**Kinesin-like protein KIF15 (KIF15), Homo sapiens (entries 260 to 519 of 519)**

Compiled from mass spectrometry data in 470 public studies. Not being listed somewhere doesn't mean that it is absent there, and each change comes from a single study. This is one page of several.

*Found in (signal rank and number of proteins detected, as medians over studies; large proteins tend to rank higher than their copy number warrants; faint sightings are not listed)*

- pancreatic duct-like organoids; rank 3400 of 5000 (2 studies, 2600 to 4100)
- Burkitt lymphoma tumor; rank 3400 of 4900 (1 study)
- bone marrow plasma cells; rank 3700 of 5900 (1 study)
- BT-474 cells; rank 4100 of 7300 (2 studies, 3000 to 5200)
- esophagus; rank 3800 of 6000 (1 study)
- THP-1 macrophages (Homo sapiens with Vaccinia virus); rank 4100 of 7200 (1 study)
- soleus muscle; rank 3700 of 5800 (1 study)
- PNT1A cells; rank 3600 of 5300 (1 study)
- HaCaT cells; rank 4500 of 8400 (3 studies, 1000 to 5300)
- LP-1 cells; rank 4400 of 8100 (1 study)
- SW620 cells; rank 4000 of 6800 (3 studies, 2900 to 4100)
- CD4+ CAR-T cells; rank 3500 of 5100 (1 study)
- QBI-293 cells; rank 4100 of 7000 (1 study)
- H1299 cells; rank 4300 of 7500 (2 studies, 3900 to 4600)
- H460 cells; rank 4000 of 6500 (1 study)
- HFFF-TERT fibroblasts (Homo sapiens with Human betaherpesvirus 5); rank 4200 of 7000 (2 studies, 3100 to 5200)
- RPMI-8226 cells; rank 3900 of 6200 (2 studies, 2700 to 5100)
- LS174T cells; rank 3900 of 6000 (1 study)
- Ewing sarcoma cells; rank 4300 of 7300 (1 study)
- cerebral organoids; rank 4300 of 7200 (2 studies, 3800 to 4800)
- GAMG cells; rank 4300 of 7000 (2 studies, 4000 to 4500)
- iPSC-derived microglia; rank 4100 of 6500 (1 study)
- NCI-H660 cells; rank 5000 of 9500 (1 study)
- A375R cells; rank 3900 of 5600 (1 study)
- SK-N-BE(2) cells; rank 4300 of 6800 (2 studies, 3700 to 4900)
- HEK293 Flp-In cells; rank 4800 of 8400 (1 study)
- PC-3 cells; rank 4900 of 8300 (2 studies, 3600 to 6200)
- MEG-01 cells; rank 4600 of 7400 (1 study)
- H441 cells; rank 4800 of 7700 (2 studies, 4600 to 4900)
- RCC4 cells; rank 4300 of 6300 (1 study)
- Huh7 cells (Homo sapiens with SARS coronavirus); rank 4400 of 6500 (1 study)
- DLD-1 cells; rank 5300 of 9300 (2 studies, 5100 to 5400)
- KYSE-270 cells; rank 5000 of 8300 (1 study)
- HT-29 cells; rank 5000 of 8300 (4 studies, 1300 to 6200)
- SK-MEL-2 cells; rank 5100 of 8000 (1 study)
- placenta barrier model; rank 4800 of 7200 (1 study)
- gastric cancer cell lines; rank 4900 of 7500 (1 study)
- iPSC-derived cardiomyocytes; rank 5300 of 8600 (2 studies, 3700 to 6900)
- OPM-2 cells; rank 5200 of 8100 (1 study)
- OV231 cells; rank 4900 of 7200 (1 study)
- HUVEC; rank 5200 of 7900 (2 studies, 4500 to 5900)
- A-498 cells; rank 5100 of 7400 (1 study)
- LNCaP cells; rank 5600 of 8800 (1 study)
- T-REx-293 cells; rank 5800 of 8900 (1 study)
- SW1463 cells; rank 5700 of 8600 (1 study)
- A431 cells; rank 5500 of 7900 (1 study)
- iPSC-derived neural cells; rank 5700 of 8300 (1 study)
- mobilized peripheral blood CD34+ cells; rank 5700 of 8300 (1 study)
- Merkel cell carcinoma xenograft tumor (Homo sapiens with Mus musculus); rank 6600 of 11000 (1 study)
- head and neck squamous cell carcinoma tumor; rank 6400 of 9200 (1 study)

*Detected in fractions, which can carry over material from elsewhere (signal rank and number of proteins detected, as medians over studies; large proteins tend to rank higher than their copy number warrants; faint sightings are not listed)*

- fibroblasts, cytosol; rank 330 of 6100 (1 study)
- fibroblasts, cytosol (Homo sapiens with Murine respirovirus); rank 350 of 5900 (1 study)
- K562 cells, NP-40-soluble fraction; rank 700 of 5400 (1 study)
- MCF-12F cells, mitochondria; rank 490 of 2100 (1 study)
- Huh7 cells, cytoplasm; rank 980 of 5700 (1 study)
- LS1034 cells, culture medium; rank 1100 of 5700 (1 study)
- KE-37 cells, centrosomes; rank 810 of 3000 (1 study)
- Jurkat cells, extracellular vesicles; rank 1100 of 4600 (1 study)
- fibroblasts, organelles (Homo sapiens with Murine respirovirus); rank 1400 of 6700 (1 study)
- fibroblasts, organelles; rank 1400 of 6700 (1 study)

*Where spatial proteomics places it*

- microtubule cytoskeleton; HEK293 cells
- cytosol; HEK293 cells
- nucleus (UniProt gives cytoplasm and cytoskeleton); CFBE41o- cells

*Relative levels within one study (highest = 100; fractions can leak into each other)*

- CAL-51 cells 100, T47D cells 71, MCF7 cells 71, HCC38 cells 65, down to HCC1419 cells 43
- embryonic stem cells 100, foreskin fibroblasts 62, embryoid bodies 53
- THP-1 cells 100, U-937 cells 84, PL-21 cells 76, KG-1 cells 74, down to ME-1 cells 17
- Jurkat cells 100, SK-N-AS cells 28, HEK293T cells 28, CAL-33 cells 23
- adipocytes 100, white adipose tissue 91, stromal vascular fraction 40
- HLF cells 100, HuH-6 cells 93, Huh7 cells 85, PH5CH hepatocytes 77, down to SNU-387 cells 12
- Jurkat cells 100, BLM cells 81, SK-MEL-147 cells 80, NCI-H2030 cells 76, down to A431 cells 22
- SW1990 cells 100, Panc 10.05 cells 86, PANC-1 cells 75, HPAC cells 68, down to AsPC-1 cells 7
- K562 cells 100, Jurkat cells 76, U2OS cells 69, MCF7 cells 49, down to LNCaP cells 5
- HLF cells 100, Huh-6 cells 94, Huh7 cells 85, PH5CH cells 77, down to SNU-387 cells 11
- bone marrow reticulocytes 100
- fractions of neural stem cells: cytosol 100, whole 84, nucleus 23
- NOMO-1 cells 100, MOLM-16 cells 46, K562 cells 44
- fractions of HEK293T cells: whole 100, REEP5-positive ER membrane vesicles 54, microsomes 53
- fractions of HEK293T cells: whole 100, microsomes 69, SEC61b-positive ER membrane vesicles 57

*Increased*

- human 22Rv1 prostate cancer cells vs human RWPE-1 benign prostate epithelial cells; 22Rv1 prostate cancer cells vs benign RWPE-1 cells, both in MEM: 2.7x (n=3)
- human A673 Ewing sarcoma cells with doxycycline-inducible EWSR1-FLI1 shRNA; doxycycline-induced EWSR1-FLI1 knockdown vs untreated: 1.7x (n=3)
- primary B cells isolated from human peripheral blood and cultured; EBV infection (2 days) vs uninfected: 1.3x (n=3)
- primary B cells isolated from human peripheral blood and cultured; EBV infection (4 days) vs uninfected: 9.5x (n=3)
- primary B cells isolated from human peripheral blood and cultured; EBV infection (7 days) vs uninfected: 9x (n=3)
- primary B cells isolated from human peripheral blood and cultured; EBV infection (14 days) vs uninfected: 8.4x (n=3)
- primary B cells isolated from human peripheral blood and cultured; EBV infection (28 days) vs uninfected: 8.1x (n=3)
- human hTERT-RPE-1 cells synchronised with palbociclib; 15 h (M/early G1) vs 0 h after release from palbociclib arrest: 1.4x (n=2)
- human induced pluripotent stem cells 201B7 vs human dermal fibroblasts HDF1388 in culture; iPSC 201B7 vs parental dermal fibroblasts: 2x (n=3)
- human K029A melanoma cells; chronic BRAF-inhibitor resistant vs parental, both DMSO-treated: 1.4x (n=3)
- human K029A melanoma cells; pitavastatin plus GGPP vs pitavastatin alone, in BRAF-inhibitor resistant cells: 1.4x (n=3)
- human LNCaP prostate cancer cells vs human RWPE-1 benign prostate epithelial cells; LNCaP prostate cancer cells vs benign RWPE-1 cells, both in MEM: 1.7x (n=3)
- early-stage non-small cell lung cancer tumours; squamous cell carcinoma vs adenocarcinoma: 1.5x (n=32)
- early-stage non-small cell lung cancer tumours; large cell carcinoma vs adenocarcinoma: 1.8x (n=22)
- early-stage non-small cell lung cancer tumours; large cell neuroendocrine carcinoma vs adenocarcinoma: 1.7x (n=10)
- human PC3 prostate cancer cells vs human RWPE-1 benign prostate epithelial cells; PC3 prostate cancer cells vs benign RWPE-1 cells, both in MEM: 2.1x (n=3)
- human RD-ES Ewing sarcoma cells with doxycycline-inducible EWSR1-FLI1 shRNA; doxycycline-induced EWSR1-FLI1 knockdown vs untreated: 1.6x (n=3)
- human induced pluripotent stem cell-derived retinal pigment epithelium monolayers; 48 h after enzymatic dissociation vs undissociated monolayer: 3.3x (n=3)

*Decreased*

- human 1BR3-hTERT immortalized fibroblasts; 6 Gy irradiation (48 h) vs untreated, in PBRM1 knockout cells: 2x (n=2)
- human A375 melanoma cells; riboflavin-deficient vs 1 µM riboflavin medium, 144 h: 1.7x (n=5)
- human A431 epidermoid carcinoma cells; gefitinib (48 h) vs untreated, both with control siRNA: 1.4x (n=3)
- human A431 epidermoid carcinoma cells; gefitinib (48 h) vs untreated, both with BCL6 siRNA: 1.4x (n=3)
- differentiated polarized monolayers of human ARPE-19 cells; LPS (24 h) vs untreated: 1.4x (n=3)
- human CD4+ T cells infected in vitro with wild-type HIV-1; tazemetostat vs DMSO, wild-type HIV-1 infection: 1.7x (n=6)
- 10-week cortical organoids differentiated from human induced pluripotent stem cells vs human induced pluripotent stem cells (UCLiOO017-A-1 line); cortical organoids (IDMA medium) vs undifferentiated iPSCs: quantified only in iPSC (n=3)
- cultured human cells; covalent PIN1 inhibitor CL41 vs DMSO: 1.3x (n=2)
- embryoid bodies differentiated from human HS980 embryonic stem cells vs human HS980 embryonic stem cells; embryoid body differentiation vs undifferentiated stem cells: 1.9x (n=3)
- human EW-3 Ewing sarcoma cells with doxycycline-inducible EWSR1-ERG shRNA; doxycycline-induced EWSR1-ERG knockdown vs untreated: 1.7x (n=3)
- patient-derived GNS166 glioma stem cells cultured as adherent neural stem cell cultures; 5 µM FRB44 vs untreated: 2.3x (n=4)
- patient-derived GNS166 glioma stem cells cultured as adherent neural stem cell cultures; 5 µM FRB56 vs untreated: 2x (n=4)
- human GSC456 glioblastoma stem cells; YRDC knockdown vs control knockdown, both in high threonine medium: 1.3x (n=4)
- human Hap1 cells; chloroquine vs untreated: 1.4x (n=2)
- human Hap1 cells; chloroquine vs untreated, both DDI2 knockout: 1.3x (n=2)
- human HEK293T cells; chronic heat stress 39 °C for 4 days vs 37 °C, wild type: 2.1x (n=3)
- human HEK293T cells; chronic heat stress 39 °C for 1 day vs 37 °C, Hsp90α knockout: 1.6x (n=3)
- human HEK293T cells; chronic heat stress 39 °C for 4 days vs 37 °C, Hsp90α knockout: 1.7x (n=3)
- human HEK293T cells; chronic heat stress 39 °C for 1 day vs 37 °C, Hsp90β knockout: 1.8x (n=3)
- human HEK293T cells; chronic heat stress 39 °C for 4 days vs 37 °C, Hsp90β knockout: 2.3x (n=3)
- human HEK293T cells; cPDS vs untreated: 1.5x (n=5)
- human HEK293T cells; DMAC1 knockout vs wild type: 1.5x (n=3)
- human HEK293T cells; cysteine-free medium vs complete medium (24 h): 1.7x (n=4)
- human HMC3 microglial cells; narciclasine (24 h) vs DMSO: 1.6x (n=3)
- human Hs578T breast cancer cells; CD44 siRNA knockdown vs control: 1.5x (n=3)
- human HT29 colorectal cancer cells; PHD2 and GSTP1 double knockout vs control: 2.2x (n=3)
- human imBMEP-A immortalized bone marrow erythroid progenitor cells; day 7 vs day 0 of differentiation: 2.4x (n=8)
- NP-40-insoluble fraction of human IMR90 lung fibroblasts; replicative senescent vs proliferative: 2x (n=4)
- NP-40-insoluble fraction of human IMR90 lung fibroblasts; replicative senescent vs proliferative, both ATP-supplemented: 2.1x (n=4)
- NP-40-soluble fraction of human IMR90 lung fibroblasts; replicative senescent vs proliferative: 2.3x (n=4)
- NP-40-soluble fraction of human IMR90 lung fibroblasts; replicative senescent vs proliferative, both ATP-supplemented: 2.4x (n=4)
- total lysate of human IMR90 lung fibroblasts; replicative senescent vs proliferative: 2.3x (n=4)
- proliferative early-passage human IMR90 lung fibroblasts; Inflachromene (5 days) vs untreated: quantified only in untreated (n=3)
- proliferative early-passage human IMR90 lung fibroblasts; serum starvation (0.01% FBS, 1 day) vs complete medium: 4.4x (n=3)
- proliferative early-passage human IMR90 lung fibroblasts; hydrogen peroxide (2 h, lysed 24 h later) vs untreated: 1.7x (n=3)
- human IMR90 lung fibroblasts; replicative senescence vs proliferative cells: 1.8x (n=4)
- human IMR90 lung fibroblasts; replicative senescence vs proliferative: 1.6x (n=4)
- human IMR90 lung fibroblasts; replicative senescence vs proliferative, both treated with 8 uM Bortezomib for 4 h: 1.6x (n=4)
- induced hepatocytes differentiated from human iPSCs in culture vs human induced pluripotent stem cells; induced hepatocytes vs iPSCs, both control: quantified only in iPSC control (n=5)
- human hiPSC-derived Ngn2-induced neurons vs human hiPSCs; Ngn2-induced neurons (18 days) vs hiPSCs: 5.7x (n=2)
- H9 human embryonic stem cells differentiating into induced neurons by NGN2 induction; day 8 vs day 0 of neuronal differentiation: 1.5x (n=2)
- H9 human embryonic stem cells differentiating into induced neurons by NGN2 induction; day 10 vs day 0 of neuronal differentiation: 1.7x (n=2)
- H9 human embryonic stem cells differentiating into induced neurons by NGN2 induction; day 12 vs day 0 of neuronal differentiation: 2.1x (n=2)
- human iPSC-derived cells carrying doxycycline-inducible NGN2, cultured feeder-free; day 14 of neuronal induction vs undifferentiated iPSCs: 3.9x (n=3)
- human induced pluripotent stem cells differentiated into keratinocytes in culture; day 17 of differentiation vs day 0: 8.8x (n=5)
- human KOLF2.1J iPSCs differentiated into neurons in culture; day 7 of neuronal differentiation vs undifferentiated iPSCs: 6.3x (n=5)
- human KOLF2.1J iPSCs differentiated into neurons in culture; day 10 of neuronal differentiation vs undifferentiated iPSCs: 8.4x (n=5)
- human KOLF2.1J iPSCs differentiated into neurons in culture; day 14 of neuronal differentiation vs undifferentiated iPSCs: 14x (n=5)
- human KOLF2.1J iPSCs differentiated into neurons in culture; day 21 of neuronal differentiation vs undifferentiated iPSCs: 7.2x (n=5)
- human KOLF2.1J iPSCs differentiated into neurons in culture; day 28 of neuronal differentiation vs undifferentiated iPSCs: 10x (n=5)
- human NGN3-inducible iPSC-derived neurons (NGN3m line) differentiated in culture; day 5 vs day 0 of doxycycline-induced NGN3 differentiation: 9.7x (n=3)
- human NGN3-inducible iPSC-derived neurons (NGN3m line) differentiated in culture; day 5 vs day 3 of doxycycline-induced NGN3 differentiation: 8.9x (n=3)
- human Ff-I01 iPSCs differentiated into hepatocyte-like cells in 2D culture; day 4 of differentiation vs day 0 iPSCs: 2.1x (n=2)
- human Ff-I01 iPSCs differentiated into hepatocyte-like cells in 2D culture; day 7 of differentiation vs day 0 iPSCs: 4.6x (n=3)
- human Ff-I01 iPSCs differentiated into hepatocyte-like cells in 2D culture; day 9 of differentiation vs day 0 iPSCs: 3.7x (n=3)
- human Ff-I01 iPSCs differentiated into hepatocyte-like cells in 2D culture; day 11 of differentiation vs day 0 iPSCs: 3.9x (n=3); this study has 3 more such comparisons
- human JeKo-1 mantle cell lymphoma cells with CRISPR activation; CTL019 CAR-T cells (3 days) vs no CAR-T cells, non-targeting control: 1.9x (n=3)
- human K029A melanoma cells; pitavastatin (24 h) vs DMSO, in BRAF-inhibitor resistant cells: 1.3x (n=3)
- human K562 cells with SNORD98 gene inactivated; PMA vs untreated, in SNORD98-inactivated cells: quantified only in SNORD98 KO untreated (n=4)
- immortalized human KM155C25 skeletal muscle satellite cells; differentiation day 1 (24 h) vs proliferating myoblasts (day -1): 1.6x (n=3)
- immortalized human KM155C25 skeletal muscle satellite cells; differentiation day 2 (48 h) vs proliferating myoblasts (day -1): 2.3x (n=3)
- immortalized human KM155C25 skeletal muscle satellite cells; differentiation day 3 (72 h) vs proliferating myoblasts (day -1): 2.6x (n=3)
- immortalized human KM155C25 skeletal muscle satellite cells; differentiation day 4 (96 h) vs proliferating myoblasts (day -1): 2.7x (n=3)
- human LNCaP cells; compound T (48 h) vs DMSO: 2.1x (n=3)
- human MCF7 breast cancer cells; tamoxifen-resistant (TAMR) vs parental, both serum-starved and unstimulated: 1.5x (n=3)
- human MDA-MB-231 triple-negative breast cancer cells; cisplatin-resistant vs cisplatin-sensitive: 1.6x (n=3)
- human MDA-MB-231 breast cancer cells; palbociclib (7 days) vs DMSO, in serum-containing medium: 2.6x (n=2)
- human MDA-MB-231 breast cancer cells; palbociclib (7 days) vs DMSO, serum-free medium for the last 24 h: 2.3x (n=3)
- human MDA-MB-231 triple-negative breast cancer cells; radioresistant vs parental (radiosensitive): 1.6x (n=3)
- Mel-167 circulating melanoma tumor cell line with doxycycline-inducible CTTN shRNA; doxycycline-induced CTTN knockdown vs uninduced: 2.3x (n=3)
- human MIA PaCa-2 pancreatic cancer cells; JPH203 vs untreated: 1.6x (n=3)
- human MM.1S multiple myeloma cells; palbociclib (24 h) vs DMSO: 1.6x (n=2)
- human MM.1S multiple myeloma cells; YKL-06-102 (24 h) vs DMSO: 1.5x (n=2)
- human MM1.S multiple myeloma cells; dexamethasone plus spironolactone 10 µM vs solvent control: 1.7x (n=4)
- human MM.1S multiple myeloma cells; E14 (1 µM, 18 h) vs DMSO: 2x (n=4)
- human MOLM-14 acute myeloid leukemia cells; 100 nM crenolanib vs DMSO control: 1.6x (n=3)
- human MOLM-14 acute myeloid leukemia cells; crenolanib plus HPI-1 combination vs DMSO control: 1.7x (n=3)
- extracellular vesicles secreted by human MOLM-14 acute myeloid leukemia cells; 100 nM crenolanib vs DMSO control: 1.3x (n=3)
- human NB1 neuroblastoma cells; ALKAL2 with lorlatinib vs ALKAL2 alone, 24 h: 1.5x (n=2)
- human NCI-H1944 lung adenocarcinoma cells; IFN-γ (48 h) vs no IFN-γ, both with PTP4A1 siRNA: 1.3x (n=3)
- human OMM2.5 uveal melanoma cells expressing Cas9 with a doxycycline-inducible CDS2 sgRNA; doxycycline-induced CDS2 knockout vs DMSO vehicle: 2.1x (n=3)
- human PANC-1 pancreatic cancer cells; RMC-7977 (24 h) vs DMSO: 1.6x (n=3)
- human PANC-1 pancreatic cancer cells; RMC-7977 (168 h) vs DMSO: 3.3x (n=3)
- pancreatic cells differentiated in vitro from human embryonic stem cell line HUES8; day 59 duct-like organoids vs day 13 pancreatic progenitors: 2.4x (n=3)
- human PaTu-8902 pancreatic cancer cells; 5 uM brequinar (24 h) vs DMSO: 1.7x (n=3)
- human PaTu-8902 pancreatic cancer cells; 500 nM brequinar (7 days) vs DMSO: 2x (n=3)
- human PaTu-8902 pancreatic cancer cells; 5 uM brequinar (7 days) vs DMSO: 2.2x (n=3)
- human PaTu-8988T pancreatic cancer cells; 5 uM brequinar (24 h) vs DMSO: 1.7x (n=3)
- human PC3 cells; compound T (48 h) vs DMSO: 2x (n=3)
- human PC-3 prostate cancer cells; β-boswellic acid (50 µM, 48 h) vs untreated: 1.9x (n=3)
- human ReNcell neural stem cells differentiated into neurons; day 3 vs day 0 of neuronal induction, 2D culture: 4.2x (n=2)
- human ReNcell neural stem cells differentiated into neurons; day 8 vs day 0 of neuronal induction, 2D culture: 6.8x (n=2)
- human ReNcell neural stem cells differentiated into neurons; day 18 vs day 0 of neuronal induction, 2D culture: 3.3x (n=2)
- human ReNcell neural stem cells differentiated into neurons; day 3 vs day 0 of neuronal induction, 3D culture: 1.9x (n=2); this study has 2 more such comparisons
- human SH-SY5Y neuroblastoma cells; differentiated vs undifferentiated, wild type: 1.5x (n=3)
- human SH-SY5Y neuroblastoma cells; FT671 vs DMSO, undifferentiated: 2.9x (n=3)
- human SH-SY5Y neuroblastoma cells; retinoic acid in 10% FBS for 6 days vs undifferentiated: 2x (n=3)
- human SH-SY5Y neuroblastoma cells; differentiation for 10 days vs undifferentiated, wild type: 5.7x (n=3)
- human SK-MEL-2 melanoma cells; CDS2 knockout vs control sgRNA: 1.5x (n=4)
- human SW1222 colorectal cancer cells; hypoxia vs normoxia, both at pH 6.4: 3x (n=3)
- human SW1222 colorectal cancer cells; acidic pH 6.4 vs pH 7.4, both in hypoxia: 2.6x (n=3)
- human SW620 colorectal adenocarcinoma cells; Pladienolide B (1.5 nM, 48 h) vs untreated: 1.3x (n=3)
- in vitro stimulated primary human T cells; chronic vs acute stimulation at day 6: 1.7x (n=3)
- in vitro stimulated primary human T cells; chronic vs acute stimulation at day 8: 2x (n=3)
- intact dorsal forebrain-enriched telencephalic organoids grown from human H9 embryonic stem cells; day 60 vs day 40: 1.5x (n=3)
- intact dorsal forebrain-enriched telencephalic organoids grown from human H9 embryonic stem cells; day 90 vs day 60: 1.4x (n=3)
- human U2OS osteosarcoma cells; Nutlin-3a (24 h) vs DMSO, in parental cells: 1.6x (n=10)
- human U2OS osteosarcoma cells; Nutlin-3a (24 h) vs DMSO, in RFX7 knock-out cells: 1.7x (n=10)
- human VCaP prostate cancer cells after 2 days in hormone-deprived medium; 1 nM R1881 for 28 h vs DMSO: 1.6x (n=3)
- human VL-17A cells (HepG2 derivative overexpressing alcohol dehydrogenase and CYP2E1); 100 mM ethanol for 48 h vs untreated: 1.9x (n=5)
- human WI-38 fibroblast cells; aging vs control: 16x

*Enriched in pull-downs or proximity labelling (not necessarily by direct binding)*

- APEX2 proximity-labelling streptavidin pull-downs from human HEK293 Flp-In T-REx cells; APEX2-ULK1 vs APEX2 alone, both with non-targeting siRNA: 3.5x (n=3)
- anti-Drp1 nanotrap and GFP-Trap pull-downs from soluble lysates of human HEK293 cells; Drp1 nanotrap D7 pull-down vs GFP-Trap control: quantified only in D7 nanotrap (n=3)
- pull-downs from the cytoplasmic fraction of DSP-crosslinked human HEK293-F cells; anti-CCT3 IP vs mock IgG IP, cytoplasmic fraction: quantified only in cytoplasm CCT3 (n=4)
- streptavidin pull-downs from human HEK293T cells transiently expressing BirA* fusion proteins; BirA*-LSD1 pull-down vs BirA*-NLS: 4.5x (n=3)
- BioID2 streptavidin pull-downs from human HEK293T cells; BioID2-LRRK2 pull-down vs BioID2 tag alone: 12x (n=9)
- anti-FLAG pull-downs from human HEK293T cells co-expressing Tri1 residues 1-128-Strep; FLAG-TRAF7 WD40 pull-down vs empty FLAG vector, with Tri1 1-128-Strep co-expressed: quantified only in WD40 bait, Tri1 1-128 (n=3)
- immunoprecipitates from human Kasumi-1 acute myeloid leukemia cells; anti-USP15 IP vs IgG IP, both after mitomycin C: 46x (n=4)
- immunoprecipitates from human MV4-11 acute myeloid leukemia cells; anti-USP15 IP vs IgG IP, both after mitomycin C: 120x (n=3)
- anti-rabbit IgG and antibody pull-downs from human PC-3M prostate cancer cells; anti-KMT9α pull-down vs rabbit IgG: quantified only in KMT9α IP (n=3)
- streptavidin pull-downs of biotinylated proteins from human RPE1 cells stably expressing mCherry-p62; miniTurbo-mCherry-p62 proximity labelling vs mCherry-p62 without miniTurbo: 2.5x (n=4)
- anti-telomere-factor ChIP pull-downs of crosslinked chromatin from human U2OS cells; TRF2 ChIP vs IgG ChIP: 82x (n=4)
- anti-TRF2 ChIP from crosslinked human U2OS cells vs anti-IgG ChIP from crosslinked human U2OS cells; TRF2 ChIP vs IgG ChIP: 71x (n=4)
- APEX2 proximity-labelling streptavidin pull-downs from human U2OS Flp-In T-REx cells expressing mitochondria-anchored FRB-FIS1; APEX2-ULK1 wild type vs APEX2 alone, both tethered to mitochondria: 4.2x (n=3)

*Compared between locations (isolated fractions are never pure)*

- Homo sapiens; primary adipocytes vs stromal vascular fraction: 2.4x higher (n=7)
- Homo sapiens; foreskin fibroblasts vs H9 embryonic stem cells: 1.5x lower (n=3)
- Homo sapiens; foreskin fibroblasts vs HS980 embryonic stem cells: 1.6x lower (n=3)
- human HEK293T cells expressing cleavable epitope-tagged REEP5; microsomes vs cell lysate: 1.8x lower (n=3)
- human HEK293T cells expressing cleavable epitope-tagged SEC61b; microsomes vs cell lysate: 1.5x lower (n=3)
- Homo sapiens; HepG2 cells vs PH5CH hepatocytes: 2.6x lower (n=3)
- Homo sapiens; HT-29 cells vs iPSCs: 1.6x lower (n=3)
- human neural stem cells; nucleus vs whole cell input: 3.2x lower (n=4)
- human neural stem cells; nucleus vs cytosol: 4.3x lower (n=4)
- Homo sapiens; whole adipose tissue vs stromal vascular fraction: 2.4x higher (n=7)

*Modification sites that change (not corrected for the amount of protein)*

- K583 acetylation (Q9NS87): human HAP1 cells; MS-275 (3 µM, 24 h) vs untreated: 1.3x lower (n=3)
- S1134 phosphorylation (Q9NS87): human BL-2 Burkitt lymphoma cells; 30 min anti-IgM stimulation vs unstimulated, both with DMSO solvent: 3.7x higher (n=2)
- S1141 phosphorylation (Q9NS87): human BL-2 Burkitt lymphoma cells; 30 min anti-IgM stimulation vs unstimulated, both with DMSO solvent: 2.6x higher (n=2)
- S1141 phosphorylation (Q9NS87): human BT-474 cells; 10% serum (10 min) vs untreated: 4.1x higher (n=4)
- S1141 phosphorylation (Q9NS87): human cardiac myocytes (HCM) in culture; 10% serum (10 min) vs untreated: 4.3x higher (n=4)
- S1141 phosphorylation (Q9NS87): human DLD-1 cells; 10% serum (10 min) vs untreated: 4.5x higher (n=4)
- S1141 phosphorylation (Q9NS87): human NCI-H358 lung cancer cells; MRTX1257 (72 h) vs DMSO: 1.9x lower (n=4)
- S1141 phosphorylation (Q9NS87): human HaCaT cells; 10% serum (10 min) vs untreated: 11x higher (n=4)
- S1141 phosphorylation (Q9NS87): human ML-1 cells; 10% serum (10 min) vs untreated: 3.9x higher (n=4)
- S1141 phosphorylation (Q9NS87): human RPE-1 retinal pigment epithelial cells; DYRK1A(WT)-SFB overexpression vs parental: 1.4x lower (n=4)
- S1141 phosphorylation (Q9NS87): human RPE-1 retinal pigment epithelial cells; kinase-dead DYRK1A(K188R)-SFB vs wild-type DYRK1A-SFB overexpression: 1.9x higher (n=4)
- S1141 phosphorylation (Q9NS87): human SW-480 colorectal adenocarcinoma cells; LB-100 (4 µM, 12 h) vs untreated: 2.3x higher (n=4)
- S1141 phosphorylation (Q9NS87): human WM239a melanoma cells stably expressing BRAF V600E; trametinib (1 µM, 2 h) vs DMSO: 14x lower (n=4)
- S1169 phosphorylation (Q9NS87): human BL-2 Burkitt lymphoma cells; 30 min anti-IgM stimulation vs unstimulated, both with DMSO solvent: 2.8x lower (n=2)
- S1169 phosphorylation (Q9NS87): human OVCAR5 ovarian cancer cells; cisplatin for 24 h vs untreated, V5 control cells: 2.4x lower (n=4)
- S1169 phosphorylation (Q9NS87): human OVCAR5 ovarian cancer cells; cisplatin for 24 h vs untreated, V5-CT45 cells: 2.3x lower (n=4)
- S568 phosphorylation (Q9NS87): human PANC-1 pancreatic carcinoma cells; vvDD-IL2 vaccinia virus infection vs mock: 1.5x lower (n=4)
- S568 phosphorylation (Q9NS87): human retinal pigment epithelial cells; okadaic acid vs untreated: 1.4x lower (n=3)
- S568 phosphorylation (Q9NS87): human RPE1 epithelial cells; DYRK1B-SFB overexpression (doxycycline, 36 h) vs DYRK1B control line: 2.1x lower (n=2)
- S568 phosphorylation (Q9NS87): human RPE-1 retinal pigment epithelial cells; DYRK1A(WT)-SFB overexpression vs parental: 2.5x lower (n=4)
- S568 phosphorylation (Q9NS87): human RPE-1 retinal pigment epithelial cells; kinase-dead DYRK1A(K188R)-SFB vs wild-type DYRK1A-SFB overexpression: 3.1x higher (n=4)
- S568 phosphorylation (Q9NS87): human SW837 colorectal cancer cells; MRTX1257 (72 h) vs DMSO: 1.6x lower (n=4)
- S646 phosphorylation (Q9NS87): left ventricle myocardium of adult humans; advanced heart failure vs non-failing control: 1.5x higher (n=8)
- S646 phosphorylation (Q9NS87): human HMEC-1 microvascular endothelial cells; calcium ionophore-derived EVs (30 min) vs PBS: 1.6x higher (n=3)
- T1144 phosphorylation (Q9NS87): human BL-2 Burkitt lymphoma cells; 30 min anti-IgM stimulation vs unstimulated, both with DMSO solvent: 2.4x higher (n=2)
- T1144 phosphorylation (Q9NS87): human cardiac myocytes (HCM) in culture; 10% serum (10 min) vs untreated: 17x higher (n=4)
- T1144 phosphorylation (Q9NS87): human DLD-1 cells; 10% serum (10 min) vs untreated: 3x higher (n=4)
- T1144 phosphorylation (Q9NS87): human SW-480 colorectal adenocarcinoma cells; LB-100 (4 µM, 12 h) vs untreated: 2.6x higher (n=4)
- T1144 phosphorylation (Q9NS87): human T24 bladder cancer cells; hypoxia and glucose deprivation vs normoxia and glucose-replete: 3.6x lower (n=3)
- T661 phosphorylation (Q9NS87): human BL-2 Burkitt lymphoma cells; 30 min anti-IgM stimulation vs unstimulated, both with DMSO solvent: 2.6x lower (n=2)